CG17683 (Probable cytosolic Fe-S cluster assembly factor CG17683) in Drosophila melanogaster

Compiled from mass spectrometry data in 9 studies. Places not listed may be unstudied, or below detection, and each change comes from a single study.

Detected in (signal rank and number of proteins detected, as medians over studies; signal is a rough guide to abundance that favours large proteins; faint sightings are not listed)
  preblastoderm embryo extract [no. 1300 of 2500 (1 study)]
  prepupa [no. 2400 of 6900 (1 study)]
  larva [no. 2800 of 5100 (2 studies, 2600 to 2900)]
  head [no. 3100 of 5800 (2 studies, 2900 to 3400)]
  S2R+ cells [no. 2900 of 4300 (1 study)]

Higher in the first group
  P. entomophila infection (6 h) vs uninfected — dissected guts of adult male Drosophila melanogaster — 1.6× (n=5)
  P. entomophila infection (16 h) vs uninfected — dissected guts of adult female Drosophila melanogaster — 1.6× (n=5)

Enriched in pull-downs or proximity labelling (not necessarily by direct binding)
  cytosolic V5-TurboID vs lacZ without TurboID — NeutrAvidin pull-downs of biotinylated proteins from fat body of non-ablated Drosophila melanogaster larvae, sampled at the 0 h time point — 11× (n=3)
  Cmb:GFP with GFP nanobody-TurboID vs flies without Cmb:GFP — streptavidin pull-downs from testes lysates of Drosophila expressing GFP nanobody-TurboID — 2.5× (n=3)